== Homo sapiens PCDHA8 (Protocadherin alpha-8) ==

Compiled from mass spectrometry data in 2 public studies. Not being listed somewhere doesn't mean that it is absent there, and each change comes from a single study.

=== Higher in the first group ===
day 12 vs day 0 of neuronal differentiation, in H9 human embryonic stem cells differentiating into induced neurons by NGN2 induction: 1.3x (n=2)
day 15 of differentiation vs day 0, wild type, in human LUHMES cells differentiated towards neurons in culture: quantified only in WT day 15 (n=3)

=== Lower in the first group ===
day 2 vs day 0 of neuronal differentiation, in H9 human embryonic stem cells differentiating into induced neurons by NGN2 induction: 1.6x (n=2)
day 4 vs day 0 of neuronal differentiation, in H9 human embryonic stem cells differentiating into induced neurons by NGN2 induction: 1.3x (n=2)